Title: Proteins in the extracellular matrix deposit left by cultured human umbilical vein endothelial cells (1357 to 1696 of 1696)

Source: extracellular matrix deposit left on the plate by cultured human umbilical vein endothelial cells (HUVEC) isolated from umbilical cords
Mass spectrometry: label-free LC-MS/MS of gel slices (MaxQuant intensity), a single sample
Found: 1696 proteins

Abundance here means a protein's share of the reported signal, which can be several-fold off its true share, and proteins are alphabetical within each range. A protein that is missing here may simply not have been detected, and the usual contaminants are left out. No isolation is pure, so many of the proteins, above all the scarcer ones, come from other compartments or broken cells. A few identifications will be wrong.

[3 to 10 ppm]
ABCF3, ATP-binding cassette sub-family F member 3
ACBD3, Golgi resident protein GCP60
ACSL1, Long-chain-fatty-acid--CoA ligase 1
ACSL3, Fatty acid CoA ligase Acsl3
ADAMTS7, A disintegrin and metalloproteinase with thrombospondin motifs 7
ADK, Adenosine kinase
ADPGK, ADP-dependent glucokinase
AFAP1, Actin filament-associated protein 1
AGT, Angiotensinogen
AHSA1, Activator of 90 kDa heat shock protein ATPase homolog 1
AIDA, Axin interactor, dorsalization-associated protein
AIFM1, Apoptosis-inducing factor 1, mitochondrial
AK1, Adenylate kinase isoenzyme 1
AK3, GTP:AMP phosphotransferase AK3, mitochondrial
ALDH7A1, Alpha-aminoadipic semialdehyde dehydrogenase
ALDOC, Fructose-bisphosphate aldolase C
ANP32E, Acidic leucine-rich nuclear phosphoprotein 32 family member E
ANPEP, Aminopeptidase N
ANTXR2, Anthrax toxin receptor 2
ANXA11, Annexin A11
ANXA4, Annexin A4
APOL1, Apolipoprotein L1
APOO, MICOS complex subunit MIC26
APP, Amyloid-beta precursor protein
ARFGEF2, Brefeldin A-inhibited guanine nucleotide-exchange protein 2
ARHGEF2, Rho guanine nucleotide exchange factor 2
ARL3, ADP-ribosylation factor-like protein 3
ARPC5L, Actin-related protein 2/3 complex subunit 5-like protein
ASNS, Asparagine synthetase [glutamine-hydrolyzing]
ATP6AP2, Renin receptor
ATP6V1B2, V-type proton ATPase subunit B, brain isoform
ATP6V1D, V-type proton ATPase subunit D
ATXN10, Ataxin-10
B4GALT1, Beta-1,4-galactosyltransferase 1
BASP1, Brain acid soluble protein 1
BCAP29, B-cell receptor-associated protein 29
BCAT1, Branched-chain-amino-acid aminotransferase, cytosolic
BCL2L13, Bcl-2-like protein 13
BID, BH3-interacting domain death agonist
BPNT1, 3'(2'),5'-bisphosphate nucleotidase 1
C1R, Complement C1r subcomponent
CALHM5, Calcium homeostasis modulator protein 5
CANT1, Soluble calcium-activated nucleotidase 1
CARM1, Histone-arginine methyltransferase CARM1
CAV2, Caveolin-2
CAVIN2, Caveolae-associated protein 2
CCAR2, Cell cycle and apoptosis regulator protein 2
CCDC80, Coiled-coil domain-containing protein 80
CD46, Membrane cofactor protein
CD93, Complement component C1q receptor
CFI, Complement factor I
CHP1, Calcineurin B homologous protein 1
CIRBP, Cold-inducible RNA-binding protein
CISD2, CDGSH iron-sulfur domain-containing protein 2
CLPB, Mitochondrial disaggregase
CLPX, ATP-dependent clpX-like chaperone, mitochondrial
CLSTN1, Calsyntenin-1
CNRIP1, CB1 cannabinoid receptor-interacting protein 1
CORO1A, Coronin-1A
CYP20A1, Cytochrome P450 20A1
CYP51A1, Lanosterol 14-alpha demethylase
CZIB, CXXC motif containing zinc binding protein
DAG1, Dystroglycan 1
DBNL, Drebrin-like protein
DBT, Lipoamide acyltransferase component of branched-chain alpha-keto acid dehydrogenase complex, mitochondrial
DCAF7, DDB1- and CUL4-associated factor 7
DDAH2, Putative hydrolase DDAH2
DERL1, Derlin-1
DHRS1, Dehydrogenase/reductase SDR family member 1
DHX30, ATP-dependent RNA helicase DHX30
DKK3, Dickkopf-related protein 3
DLST, Dihydrolipoyllysine-residue succinyltransferase component of 2-oxoglutarate dehydrogenase complex, mitochondrial
DNAJA1, DnaJ homolog subfamily A member 1
DNAJB11, DnaJ homolog subfamily B member 11
DNAJB12, DnaJ homolog subfamily B member 12
DNAJC10, DnaJ homolog subfamily C member 10
DPM3, Dolichol-phosphate mannosyltransferase subunit 3
DPP9, Dipeptidyl peptidase 9
DUSP3, Dual specificity protein phosphatase 3
DYNC1LI2, Cytoplasmic dynein 1 light intermediate chain 2
EDC4, Enhancer of mRNA-decapping protein 4
EDN1, Endothelin-1
EEF1E1, Eukaryotic translation elongation factor 1 epsilon-1
EIF1AX/EIF1AY, Eukaryotic translation initiation factor 1A, X-chromosomal
EIF2A, Eukaryotic translation initiation factor 2A
EIF2AK2, Interferon-induced, double-stranded RNA-activated protein kinase
EIF2B1, Translation initiation factor eIF2B subunit alpha
EIF3J, Eukaryotic translation initiation factor 3 subunit J
EIF3K, Eukaryotic translation initiation factor 3 subunit K
EIF4A2, Eukaryotic initiation factor 4A-II
ELOVL1, Very long chain fatty acid elongase 1
EMC3, ER membrane protein complex subunit 3
EPB41L2, Band 4.1-like protein 2
ERC1, ELKS/Rab6-interacting/CAST family member 1
ERH, Enhancer of rudimentary homolog
ETFDH, Electron transfer flavoprotein-ubiquinone oxidoreductase, mitochondrial
ETHE1, Persulfide dioxygenase ETHE1, mitochondrial
EXOC3, Exocyst complex component 3
EXOC4, Exocyst complex component 4
EXOC8, Exocyst complex component 8
EXOSC4, Exosome complex component RRP41
EZR, Ezrin
F10, Coagulation factor X
F9, Coagulation factor IX
FAF1, FAS-associated factor 1
FAM114A1, Protein NOXP20
FKBP2, Peptidyl-prolyl cis-trans isomerase FKBP2
FKBP8, Peptidyl-prolyl cis-trans isomerase FKBP8
FUBP3, Far upstream element-binding protein 3
FUT8, Alpha-(1,6)-fucosyltransferase
FXR2, RNA-binding protein FXR2
G3BP1, Ras GTPase-activating protein-binding protein 1
GAS6, Growth arrest-specific protein 6
GFUS, GDP-L-fucose synthase
GM2A, Ganglioside GM2 activator
GNPDA1, Glucosamine-6-phosphate deaminase 1
GNPNAT1, Glucosamine 6-phosphate N-acetyltransferase
GOLGA2, Golgin subfamily A member 2
GOLGA5, Golgin subfamily A member 5
GOLM1, Golgi membrane protein 1
GOSR2, Golgi SNAP receptor complex member 2
GPD2, Glycerol-3-phosphate dehydrogenase, mitochondrial
GPX3, Glutathione peroxidase 3
GPX4, Phospholipid hydroperoxide glutathione peroxidase GPX4
GSK3B, Glycogen synthase kinase-3 beta
GYS1, Glycogen [starch] synthase, muscle
HABP2, Factor VII-activating protease
HBS1L, HBS1-like protein
HEXA, Beta-hexosaminidase subunit alpha
HGS, Hepatocyte growth factor-regulated tyrosine kinase substrate
HMGB2, High mobility group protein B2
HNRNPDL, Heterogeneous nuclear ribonucleoprotein D-like
HNRNPH3, Heterogeneous nuclear ribonucleoprotein H3
HNRNPR, Heterogeneous nuclear ribonucleoprotein R
HSDL2, Hydroxysteroid dehydrogenase-like protein 2
ICAM1, Intercellular adhesion molecule 1
IGF2R, Cation-independent mannose-6-phosphate receptor
IL6, Interleukin-6
IMPA1, Inositol monophosphatase 1
KHSRP, Far upstream element-binding protein 2
KPNA1, Importin subunit alpha-5
KPNA2, Importin subunit alpha-1
LAMP2, Lysosome-associated membrane glycoprotein 2
LAMTOR1, Ragulator complex protein LAMTOR1
LARP1, La-related protein 1
LARS2, Leucine--tRNA ligase, mitochondrial
LBP, Lipopolysaccharide-binding protein
LMAN2L, VIP36-like protein
LPXN, Leupaxin
LRP1, Prolow-density lipoprotein receptor-related protein 1
LSM12, Protein LSM12
LSM14A, Protein LSM14 homolog A
LXN, Latexin
MAT2A, S-adenosylmethionine synthase isoform type-2
MCM3, DNA replication licensing factor MCM3
ME2, NAD-dependent malic enzyme, mitochondrial
MGP, Matrix Gla protein
MGST3, Glutathione S-transferase 3, mitochondrial
MMGT1, ER membrane protein complex subunit 5
MOB1A/MOB1B, MOB kinase activator 1A
MPP1, 55 kDa erythrocyte membrane protein
MRI1, Methylthioribose-1-phosphate isomerase
MRPL11, Large ribosomal subunit protein uL11m
MRPL18, Large ribosomal subunit protein uL18m
MRPL22, Large ribosomal subunit protein uL22m
MRPL48, Large ribosomal subunit protein mL48
MRPS27, Small ribosomal subunit protein mS27
MRPS30, Large ribosomal subunit protein mL65
MYADM, Myeloid-associated differentiation marker
MYL9, Myosin regulatory light polypeptide 9
NCAPD2, Condensin complex subunit 1
NCBP1, Nuclear cap-binding protein subunit 1
NDUFA4, Cytochrome c oxidase subunit NDUFA4
NDUFB11, NADH dehydrogenase [ubiquinone] 1 beta subcomplex subunit 11, mitochondrial
NDUFB4, NADH dehydrogenase [ubiquinone] 1 beta subcomplex subunit 4
NDUFB8, NADH dehydrogenase [ubiquinone] 1 beta subcomplex subunit 8, mitochondrial
NDUFS7, NADH dehydrogenase [ubiquinone] iron-sulfur protein 7, mitochondrial
NEMF, Ribosome quality control complex subunit NEMF
NHERF1, Na(+)/H(+) exchange regulatory cofactor NHE-RF1
NHLRC2, NHL repeat-containing protein 2
NLE1, Notchless protein homolog 1
NSFL1C, NSFL1 cofactor p47
NTMT1, N-terminal Xaa-Pro-Lys N-methyltransferase 1
NUP205, Nuclear pore complex protein Nup205
NUP93, Nuclear pore complex protein Nup93
NXN, Nucleoredoxin
OGDH, 2-oxoglutarate dehydrogenase complex component E1
P4HA1, Prolyl 4-hydroxylase subunit alpha-1
P4HA2, Prolyl 4-hydroxylase subunit alpha-2
PARP1, Poly [ADP-ribose] polymerase 1
PCDH10, Protocadherin-10
PDCL3, Phosducin-like protein 3
PDE12, 2',5'-phosphodiesterase 12
PDHA1, Pyruvate dehydrogenase E1 component subunit alpha, somatic form, mitochondrial
PELO, Protein pelota homolog
PFDN5, Prefoldin subunit 5
PFKM, ATP-dependent 6-phosphofructokinase, muscle type
PGGT1B, Geranylgeranyl transferase type-1 subunit beta
PIK3C2A, Phosphatidylinositol 4-phosphate 3-kinase C2 domain-containing subunit alpha
PKP1, Plakophilin-1
PLPBP, Pyridoxal phosphate homeostasis protein
PLTP, Phospholipid transfer protein
PMVK, Phosphomevalonate kinase
PPA1, Inorganic pyrophosphatase
PPA2, Inorganic pyrophosphatase 2, mitochondrial
PPIC, Peptidyl-prolyl cis-trans isomerase C
PRPF6, Pre-mRNA-processing factor 6
PRPS1, Ribose-phosphate pyrophosphokinase 1
PRPS2, Ribose-phosphate pyrophosphokinase 2
PSME1, Proteasome activator complex subunit 1
PSME3, Proteasome activator complex subunit 3
PSMG2, Proteasome assembly chaperone 2
PTGES2, Prostaglandin E synthase 2
PTGR1, Prostaglandin reductase 1
PTPA, Serine/threonine-protein phosphatase 2A activator
PUF60, Poly(U)-binding-splicing factor PUF60
QKI, KH domain-containing RNA-binding protein QKI
RAB23, Ras-related protein Rab-23
RAB24, Ras-related protein Rab-24
RAB34, Ras-related protein Rab-34
RAB4B, Ras-related protein Rab-4B
RABGGTA, Geranylgeranyl transferase type-2 subunit alpha
RAI14, Ankycorbin
RALY, RNA-binding protein Raly
RBMX, RNA-binding motif protein, X chromosome
RDX, Radixin
RECQL, ATP-dependent DNA helicase Q1
RER1, Protein RER1
RFC2, Replication factor C subunit 2
RFC4, Replication factor C subunit 4
RND3, Rho-related GTP-binding protein RhoE
RNF14, E3 ubiquitin-protein ligase RNF14
RNPEP, Aminopeptidase B
ROCK2, Rho-associated protein kinase 2
RPL29, Large ribosomal subunit protein eL29
RPL36, Large ribosomal subunit protein eL36
RPL38, Large ribosomal subunit protein eL38
RPS24, Small ribosomal subunit protein eS24
RRAGC/RRAGD, Ras-related GTP-binding protein C
RRM1, Ribonucleoside-diphosphate reductase large subunit
RSL1D1, Ribosomal L1 domain-containing protein 1
RTCA, RNA 3'-terminal phosphate cyclase
SAE1, SUMO-activating enzyme subunit 1
SAMHD1, Deoxynucleoside triphosphate triphosphohydrolase SAMHD1
SAP18, Histone deacetylase complex subunit SAP18
SAR1B, Small COPII coat GTPase SAR1B
SARS1, Serine--tRNA ligase, cytoplasmic
SEC23IP, SEC23-interacting protein
SELENOT, Thioredoxin reductase-like selenoprotein T
SEPTIN8, Septin-8
SERPINE2, Glia-derived nexin
SF3A1, Splicing factor 3A subunit 1
SGTA, Small glutamine-rich tetratricopeptide repeat-containing protein alpha
SKIC3, Superkiller complex protein 3
SKIC8, Superkiller complex protein 8
SLC12A2, Solute carrier family 12 member 2
SLC39A6, Zinc transporter ZIP6
SMARCA5, SWI/SNF-related matrix-associated actin-dependent regulator of chromatin subfamily A member 5
SNRPA1, U2 small nuclear ribonucleoprotein A'
SNRPB2, U2 small nuclear ribonucleoprotein B''
SNX12, Sorting nexin-12
SNX17, Sorting nexin-17
SNX3, Sorting nexin-3
SOD2, Superoxide dismutase [Mn], mitochondrial
SRPRA, Signal recognition particle receptor subunit alpha
SRSF3, Serine/arginine-rich splicing factor 3
STAB1, Stabilin-1
STAM2, Signal transducing adapter molecule 2
STIP1, Stress-induced-phosphoprotein 1
STK39, STE20/SPS1-related proline-alanine-rich protein kinase
STRN, Striatin
STRN3, Striatin-3
STX18, Syntaxin-18
STXBP1, Syntaxin-binding protein 1
SUB1, Activated RNA polymerase II transcriptional coactivator p15
TAP2, Antigen peptide transporter 2
TIGAR, Fructose-2,6-bisphosphatase TIGAR
TMED1, Transmembrane emp24 domain-containing protein 1
TMEM214, Transmembrane protein 214
TMTC3, Protein O-mannosyl-transferase TMTC3
TOM1, Target of Myb1 membrane trafficking protein
TOMM40, Mitochondrial import receptor subunit TOM40 homolog
TOR1B, Torsin-1B
TPP2, Tripeptidyl-peptidase 2
TPR, Nucleoprotein TPR
TRAPPC3, Trafficking protein particle complex subunit 3
TRIM16, Tripartite motif-containing protein 16
TRIM21, E3 ubiquitin-protein ligase TRIM21
TSN, Translin
TSPAN9, Tetraspanin-9
UBA3, NEDD8-activating enzyme E1 catalytic subunit
UBE2D3/UBE2D2, Ubiquitin-conjugating enzyme E2 D3
UFL1, E3 UFM1-protein ligase 1
UGP2, UTP--glucose-1-phosphate uridylyltransferase
UMPS, Uridine 5'-monophosphate synthase
UQCRQ, Cytochrome b-c1 complex subunit 8
USP3, Ubiquitin carboxyl-terminal hydrolase 3
UTP14A, U3 small nucleolar RNA-associated protein 14 homolog A
VCAN, Versican core protein
VMA12, Vacuolar ATPase assembly protein VMA12
VPS28, Vacuolar protein sorting-associated protein 28 homolog
VTI1A, Vesicle transport through interaction with t-SNAREs homolog 1A
WDR18, WD repeat-containing protein 18
XPO1, Exportin-1
YIPF5, Protein YIPF5

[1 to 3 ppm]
ARMCX3, Armadillo repeat-containing X-linked protein 3
ATP6V1H, V-type proton ATPase subunit H
ATPAF2, ATP synthase mitochondrial F1 complex assembly factor 2
CBFB, Core-binding factor subunit beta
CLPTM1, Putative lipid scramblase CLPTM1
CNBP, CCHC-type zinc finger nucleic acid binding protein
EMC4, ER membrane protein complex subunit 4
GMPS, GMP synthase [glutamine-hydrolyzing]
GNPDA2, Glucosamine-6-phosphate deaminase 2
GPSM1, G-protein-signaling modulator 1
HOOK3, Protein Hook homolog 3
IST1, IST1 homolog
KLKB1, Plasma kallikrein
MEMO1, Protein MEMO1
MRPS23, Small ribosomal subunit protein mS23
MYDGF, Myeloid-derived growth factor
NOCT, Nocturnin
NSUN2, RNA cytosine C(5)-methyltransferase NSUN2
NUP98, Nuclear pore complex protein Nup98-Nup96
PACSIN2, Protein kinase C and casein kinase substrate in neurons protein 2
PAWR, PRKC apoptosis WT1 regulator protein
PI4K2A, Phosphatidylinositol 4-kinase type 2-alpha
PLEKHO2, Pleckstrin homology domain-containing family O member 2
PPP2R5D, Serine/threonine-protein phosphatase 2A 56 kDa regulatory subunit delta isoform
PRPF3, U4/U6 small nuclear ribonucleoprotein Prp3
PSTPIP2, Proline-serine-threonine phosphatase-interacting protein 2
PTPN11, Tyrosine-protein phosphatase non-receptor type 11
RSU1, Ras suppressor protein 1
SIL1, Nucleotide exchange factor SIL1
SRC, Proto-oncogene tyrosine-protein kinase Src
SVIL, Supervillin
TBC1D4, TBC1 domain family member 4
TIMM13, Mitochondrial import inner membrane translocase subunit Tim13
VAMP4, Vesicle-associated membrane protein 4
WDR82, WD repeat-containing protein 82